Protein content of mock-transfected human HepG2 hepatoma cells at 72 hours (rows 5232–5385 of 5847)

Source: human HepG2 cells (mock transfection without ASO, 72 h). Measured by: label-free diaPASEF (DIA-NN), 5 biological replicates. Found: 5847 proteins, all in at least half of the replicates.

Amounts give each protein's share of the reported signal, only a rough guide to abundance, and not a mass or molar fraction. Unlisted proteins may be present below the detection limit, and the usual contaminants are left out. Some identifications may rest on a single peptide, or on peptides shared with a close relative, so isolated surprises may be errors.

| rank | gene | accession | protein | abundance (ppm) | found in |
| --- | --- | --- | --- | --- | --- |
| 5232 | ZNF217 | O75362 | Zinc finger protein 217 | 10 | 5/5 |
| 5233 | ELP4 | Q96EB1 | Elongator complex protein 4 | 10 | 5/5 |
| 5234 | PIAS4 | Q8N2W9 | E3 SUMO-protein ligase PIAS4 | 10 | 5/5 |
| 5235 | ERI3 | O43414 | ERI1 exoribonuclease 3 | 10 | 5/5 |
| 5236 | PEX3 | P56589 | Peroxisomal biogenesis factor 3 | 10 | 5/5 |
| 5237 | CLIC2 | O15247 | Chloride intracellular channel protein 2 | 10 | 4/5 |
| 5238 | TUT4 | Q5TAX3 | Terminal uridylyltransferase 4 | 10 | 5/5 |
| 5239 | STK35 | Q8TDR2 | Serine/threonine-protein kinase 35 | 10 | 5/5 |
| 5240 | RPL22L1 | Q6P5R6 | Ribosomal protein eL22-like | 10 | 5/5 |
| 5241 | PLEKHA7 | Q6IQ23 | Pleckstrin homology domain-containing family A member 7 | 10 | 5/5 |
| 5242 | PLEKHJ1 | Q9NW61 | Pleckstrin homology domain-containing family J member 1 | 9.9 | 5/5 |
| 5243 | SLC31A1 | O15431 | High affinity copper uptake protein 1 | 9.9 | 5/5 |
| 5244 | CTDSPL | O15194 | CTD small phosphatase-like protein | 9.9 | 4/5 |
| 5245 | MED4 | Q9NPJ6 | Mediator of RNA polymerase II transcription subunit 4 | 9.9 | 5/5 |
| 5246 | MAGED4 | Q96JG8 | Melanoma-associated antigen D4 | 9.9 | 3/5 |
| 5247 | ABL2 | P42684 | Tyrosine-protein kinase ABL2 | 9.9 | 5/5 |
| 5248 | AURKB | Q96GD4 | Aurora kinase B | 9.9 | 5/5 |
| 5249 | TFCP2L1 | Q9NZI6 | Transcription factor CP2-like protein 1 | 9.9 | 5/5 |
| 5250 | HMCES | Q96FZ2 | Abasic site processing protein HMCES | 9.9 | 4/5 |
| 5251 | TXNDC11 | Q6PKC3 | Thioredoxin domain-containing protein 11 | 9.9 | 5/5 |
| 5252 | PLD6 | Q8N2A8 | Mitochondrial cardiolipin hydrolase | 9.8 | 5/5 |
| 5253 | DAXX | Q9UER7 | Death domain-associated protein 6 | 9.8 | 5/5 |
| 5254 | YEATS2 | Q9ULM3 | YEATS domain-containing protein 2 | 9.8 | 4/5 |
| 5255 | RRN3 | Q9NYV6 | RNA polymerase I-specific transcription initiation factor RRN3 | 9.8 | 5/5 |
| 5256 | RHBDD2 | Q6NTF9 | Rhomboid domain-containing protein 2 | 9.8 | 5/5 |
| 5257 | AMBRA1 | Q9C0C7 | Activating molecule in BECN1-regulated autophagy protein 1 | 9.8 | 5/5 |
| 5258 | MTG2 | Q9H4K7 | Mitochondrial ribosome-associated GTPase 2 | 9.7 | 4/5 |
| 5259 | TRUB2 | O95900 | Pseudouridylate synthase TRUB2, mitochondrial | 9.7 | 5/5 |
| 5260 | XYLT2 | Q9H1B5 | Xylosyltransferase 2 | 9.7 | 5/5 |
| 5261 | SELENOT | P62341 | Thioredoxin reductase-like selenoprotein T | 9.7 | 3/5 |
| 5262 | FBXO3 | Q9UK99 | F-box only protein 3 | 9.7 | 4/5 |
| 5263 | NAXD | Q8IW45 | ATP-dependent (S)-NAD(P)H-hydrate dehydratase | 9.7 | 5/5 |
| 5264 | RAB22A | Q9UL26 | Ras-related protein Rab-22A | 9.6 | 5/5 |
| 5265 | TSEN54 | Q7Z6J9 | tRNA-splicing endonuclease subunit Sen54 | 9.6 | 5/5 |
| 5266 | GTF2H1 | P32780 | General transcription factor IIH subunit 1 | 9.6 | 5/5 |
| 5267 | C12orf57 | Q99622 | Protein C10 | 9.6 | 5/5 |
| 5268 | NCK2 | O43639 | Cytoplasmic protein NCK2 | 9.6 | 5/5 |
| 5269 | TMEM209 | Q96SK2 | Transmembrane protein 209 | 9.6 | 5/5 |
| 5270 | B3GALT6 | Q96L58 | Beta-1,3-galactosyltransferase 6 | 9.5 | 5/5 |
| 5271 | BRD9 | Q9H8M2 | Bromodomain-containing protein 9 | 9.5 | 5/5 |
| 5272 | NCOA4 | Q13772 | Nuclear receptor coactivator 4 | 9.5 | 4/5 |
| 5273 | PDCL | Q13371 | Phosducin-like protein | 9.5 | 4/5 |
| 5274 | EPN3 | Q9H201 | Epsin-3 | 9.5 | 5/5 |
| 5275 | COPRS | Q9NQ92 | Coordinator of PRMT5 and differentiation stimulator | 9.5 | 5/5 |
| 5276 | KATNA1 | O75449 | Katanin p60 ATPase-containing subunit A1 | 9.5 | 5/5 |
| 5277 | COX11 | Q9Y6N1 | Cytochrome c oxidase assembly protein COX11, mitochondrial | 9.5 | 5/5 |
| 5278 | KHDRBS3 | O75525 | KH domain-containing, RNA-binding, signal transduction-associated protein 3 | 9.5 | 4/5 |
| 5279 | ZNF592 | Q92610 | Zinc finger protein 592 | 9.5 | 5/5 |
| 5280 | PNKD | Q8N490 | Probable thioesterase PNKD | 9.4 | 5/5 |
| 5281 | CHRAC1 | Q9NRG0 | Chromatin accessibility complex protein 1 | 9.4 | 5/5 |
| 5282 | RTL8A | Q9BWD3 | Retrotransposon Gag-like protein 8A | 9.4 | 5/5 |
| 5283 | SPART | Q8N0X7 | Spartin | 9.4 | 5/5 |
| 5284 | CTIF | O43310 | CBP80/20-dependent translation initiation factor | 9.4 | 5/5 |
| 5285 | FADD | Q13158 | FAS-associated death domain protein | 9.4 | 5/5 |
| 5286 | TRMT10A | Q8TBZ6 | tRNA methyltransferase 10 homolog A | 9.4 | 5/5 |
| 5287 | HDAC3 | O15379 | Histone deacetylase 3 | 9.4 | 5/5 |
| 5288 | TNFRSF10D | Q9UBN6 | Tumor necrosis factor receptor superfamily member 10D | 9.4 | 5/5 |
| 5289 | PPL | O60437 | Periplakin | 9.3 | 5/5 |
| 5290 | MICU2 | Q8IYU8 | Calcium uptake protein 2, mitochondrial | 9.3 | 5/5 |
| 5291 | GBA2 | Q9HCG7 | Non-lysosomal glucosylceramidase | 9.3 | 5/5 |
| 5292 | GAB1 | Q13480 | GRB2-associated-binding protein 1 | 9.3 | 4/5 |
| 5293 | NKAPL | Q5M9Q1 | NKAP-like protein | 9.3 | 4/5 |
| 5294 | MTRF1L | Q9UGC7 | Peptide chain release factor 1-like, mitochondrial | 9.3 | 5/5 |
| 5295 | LRRC8D | Q7L1W4 | Volume-regulated anion channel subunit LRRC8D | 9.3 | 5/5 |
| 5296 | PTOV1 | Q86YD1 | Prostate tumor-overexpressed gene 1 protein | 9.3 | 5/5 |
| 5297 | MAN1A2 | O60476 | Mannosyl-oligosaccharide 1,2-alpha-mannosidase IB | 9.3 | 5/5 |
| 5298 | TRMT61B | Q9BVS5 | tRNA (adenine(58)-N(1))-methyltransferase, mitochondrial | 9.3 | 5/5 |
| 5299 | LRIF1 | Q5T3J3 | Ligand-dependent nuclear receptor-interacting factor 1 | 9.3 | 5/5 |
| 5300 | MTO1 | Q9Y2Z2 | 5-taurinomethyluridine-[tRNA] synthase subunit MTO1, mitochondrial | 9.2 | 5/5 |
| 5301 | APAF1 | O14727 | Apoptotic protease-activating factor 1 | 9.2 | 5/5 |
| 5302 | KLHDC4 | Q8TBB5 | Kelch domain-containing protein 4 | 9.2 | 5/5 |
| 5303 | GIT1 | Q9Y2X7 | ARF GTPase-activating protein GIT1 | 9.2 | 5/5 |
| 5304 | GEMIN8 | Q9NWZ8 | Gem-associated protein 8 | 9.2 | 5/5 |
| 5305 | PARS2 | Q7L3T8 | Probable proline--tRNA ligase, mitochondrial | 9.2 | 5/5 |
| 5306 | ARAF | P10398 | Serine/threonine-protein kinase A-Raf | 9.2 | 5/5 |
| 5307 | NFIC | P08651 | Nuclear factor 1 C-type | 9.2 | 5/5 |
| 5308 | BNIP3L | O60238 | BCL2/adenovirus E1B 19 kDa protein-interacting protein 3-like | 9.2 | 4/5 |
| 5309 | RCE1 | Q9Y256 | CAAX prenyl protease 2 | 9.2 | 5/5 |
| 5310 | WDR37 | Q9Y2I8 | WD repeat-containing protein 37 | 9.2 | 5/5 |
| 5311 | GTF3C6 | Q969F1 | General transcription factor 3C polypeptide 6 | 9.2 | 5/5 |
| 5312 | TTC17 | Q96AE7 | Tetratricopeptide repeat protein 17 | 9.1 | 5/5 |
| 5313 | S100A14 | Q9HCY8 | Protein S100-A14 | 9.1 | 5/5 |
| 5314 | CRELD1 | Q96HD1 | Protein disulfide isomerase CRELD1 | 9.1 | 5/5 |
| 5315 | OVCA2 | Q8WZ82 | Esterase OVCA2 | 9.1 | 5/5 |
| 5316 | METAP1D | Q6UB28 | Methionine aminopeptidase 1D, mitochondrial | 9.1 | 5/5 |
| 5317 | LPGAT1 | Q92604 | Acyl-CoA:lysophosphatidylglycerol acyltransferase 1 | 9.1 | 5/5 |
| 5318 | ASB3 | Q9Y575 | Ankyrin repeat and SOCS box protein 3 | 9.1 | 4/5 |
| 5319 | POLD3 | Q15054 | DNA polymerase delta subunit 3 | 9 | 5/5 |
| 5320 | SLC27A1 | Q6PCB7 | Long-chain fatty acid transport protein 1 | 9 | 5/5 |
| 5321 | USP3 | Q9Y6I4 | Ubiquitin carboxyl-terminal hydrolase 3 | 9 | 5/5 |
| 5322 | GID4 | Q8IVV7 | Glucose-induced degradation protein 4 homolog | 9 | 5/5 |
| 5323 | PNPLA4 | P41247 | Patatin-like phospholipase domain-containing protein 4 | 9 | 5/5 |
| 5324 | MAP3K7 | O43318 | Mitogen-activated protein kinase kinase kinase 7 | 9 | 5/5 |
| 5325 | POLA1 | P09884 | DNA polymerase alpha catalytic subunit | 9 | 5/5 |
| 5326 | RICTOR | Q6R327 | Rapamycin-insensitive companion of mTOR | 9 | 5/5 |
| 5327 | LMBRD1 | Q9NUN5 | Lysosomal cobalamin transport escort protein LMBD1 | 9 | 3/5 |
| 5328 | NADK | O95544 | NAD kinase | 9 | 5/5 |
| 5329 | FHL3 | Q13643 | Four and a half LIM domains protein 3 | 9 | 4/5 |
| 5330 | RAB24 | Q969Q5 | Ras-related protein Rab-24 | 9 | 5/5 |
| 5331 | ANKRD54 | Q6NXT1 | Ankyrin repeat domain-containing protein 54 | 9 | 5/5 |
| 5332 | PLTP | P55058 | Phospholipid transfer protein | 9 | 4/5 |
| 5333 | BORCS7 | Q96B45 | BLOC-1-related complex subunit 7 | 9 | 5/5 |
| 5334 | TBC1D10B | Q4KMP7 | TBC1 domain family member 10B | 9 | 5/5 |
| 5335 | ESS2 | Q96DF8 | Splicing factor ESS-2 homolog | 9 | 5/5 |
| 5336 | FAM32A | Q9Y421 | Protein FAM32A | 9 | 3/5 |
| 5337 | EVPL | Q92817 | Envoplakin | 8.9 | 4/5 |
| 5338 | EPM2AIP1 | Q7L775 | EPM2A-interacting protein 1 | 8.9 | 5/5 |
| 5339 | PDXDC2P | Q6P474 | Putative pyridoxal-dependent decarboxylase domain-containing protein 2 | 8.9 | 4/5 |
| 5340 | MICALL1 | Q8N3F8 | MICAL-like protein 1 | 8.9 | 5/5 |
| 5341 | LRRC58 | Q96CX6 | Leucine-rich repeat-containing protein 58 | 8.9 | 5/5 |
| 5342 | CYP4F2 | P78329 | Cytochrome P450 4F2 | 8.9 | 5/5 |
| 5343 | SUZ12 | Q15022 | Polycomb protein SUZ12 | 8.9 | 5/5 |
| 5344 | RNF123 | Q5XPI4 | E3 ubiquitin-protein ligase RNF123 | 8.9 | 4/5 |
| 5345 | LRCH3 | Q96II8 | DISP complex protein LRCH3 | 8.9 | 5/5 |
| 5346 | SUMF1 | Q8NBK3 | Formylglycine-generating enzyme | 8.9 | 5/5 |
| 5347 | FOXJ3 | Q9UPW0 | Forkhead box protein J3 | 8.9 | 5/5 |
| 5348 | EP300 | Q09472 | Histone acetyltransferase p300 | 8.9 | 5/5 |
| 5349 | CDK4 | P11802 | Cyclin-dependent kinase 4 | 8.9 | 5/5 |
| 5350 | AAGAB | Q6PD74 | Alpha- and gamma-adaptin-binding protein p34 | 8.9 | 5/5 |
| 5351 | RRAGA | Q7L523 | Ras-related GTP-binding protein A | 8.9 | 5/5 |
| 5352 | DCDC2 | Q9UHG0 | Doublecortin domain-containing protein 2 | 8.8 | 4/5 |
| 5353 | NR2C2AP | Q86WQ0 | Nuclear receptor 2C2-associated protein | 8.8 | 5/5 |
| 5354 | INPP5B | P32019 | Type II inositol 1,4,5-trisphosphate 5-phosphatase | 8.8 | 5/5 |
| 5355 | ARRDC1 | Q8N5I2 | Arrestin domain-containing protein 1 | 8.8 | 5/5 |
| 5356 | FOXA1 | P55317 | Hepatocyte nuclear factor 3-alpha | 8.8 | 5/5 |
| 5357 | MYO19 | Q96H55 | Unconventional myosin-XIX | 8.8 | 5/5 |
| 5358 | LENG8 | Q96PV6 | Leukocyte receptor cluster member 8 | 8.8 | 5/5 |
| 5359 | SNX11 | Q9Y5W9 | Sorting nexin-11 | 8.8 | 5/5 |
| 5360 | SPPL2A | Q8TCT8 | Signal peptide peptidase-like 2A | 8.7 | 5/5 |
| 5361 | SCAMP1 | O15126 | Secretory carrier-associated membrane protein 1 | 8.7 | 5/5 |
| 5362 | TMEM69 | Q5SWH9 | Transmembrane protein 69 | 8.7 | 5/5 |
| 5363 | TSC1 | Q92574 | Hamartin | 8.7 | 5/5 |
| 5364 | ANKLE2 | Q86XL3 | Ankyrin repeat and LEM domain-containing protein 2 | 8.7 | 5/5 |
| 5365 | ANKRD13A | Q8IZ07 | Ankyrin repeat domain-containing protein 13A | 8.7 | 5/5 |
| 5366 | POMGNT2 | Q8NAT1 | Protein O-linked-mannose beta-1,4-N-acetylglucosaminyltransferase 2 | 8.6 | 5/5 |
| 5367 | SUN1 | O94901 | SUN domain-containing protein 1 | 8.6 | 5/5 |
| 5368 | CD109 | Q6YHK3 | CD109 antigen | 8.5 | 5/5 |
| 5369 | TYW3 | Q6IPR3 | tRNA wybutosine-synthesizing protein 3 homolog | 8.5 | 5/5 |
| 5370 | CETN3 | O15182 | Centrin-3 | 8.5 | 5/5 |
| 5371 | STIM2 | Q9P246 | Stromal interaction molecule 2 | 8.5 | 5/5 |
| 5372 | PRPF18 | Q99633 | Pre-mRNA-splicing factor 18 | 8.5 | 5/5 |
| 5373 | KTI12 | Q96EK9 | Protein KTI12 homolog | 8.5 | 5/5 |
| 5374 | NFKBIB | Q15653 | NF-kappa-B inhibitor beta | 8.5 | 5/5 |
| 5375 | PHRF1 | Q9P1Y6 | PHD and RING finger domain-containing protein 1 | 8.5 | 5/5 |
| 5376 | NSD2 | O96028 | Histone-lysine N-methyltransferase NSD2 | 8.5 | 5/5 |
| 5377 | TTC5 | Q8N0Z6 | Tetratricopeptide repeat protein 5 | 8.5 | 5/5 |
| 5378 | SFT2D2 | O95562 | Vesicle transport protein SFT2B | 8.5 | 5/5 |
| 5379 | TMEM126B | Q8IUX1 | Complex I assembly factor TMEM126B, mitochondrial | 8.4 | 5/5 |
| 5380 | UNK | Q9C0B0 | RING finger protein unkempt homolog | 8.4 | 5/5 |
| 5381 | ERN1 | O75460 | Serine/threonine-protein kinase/endoribonuclease IRE1 | 8.4 | 5/5 |
| 5382 | SLC43A1 | O75387 | Large neutral amino acids transporter small subunit 3 | 8.4 | 5/5 |
| 5383 | ADAM17 | P78536 | Disintegrin and metalloproteinase domain-containing protein 17 | 8.4 | 5/5 |
| 5384 | L3HYPDH | Q96EM0 | Trans-3-hydroxy-L-proline dehydratase | 8.4 | 5/5 |
| 5385 | RNF13 | O43567 | E3 ubiquitin-protein ligase RNF13 | 8.4 | 5/5 |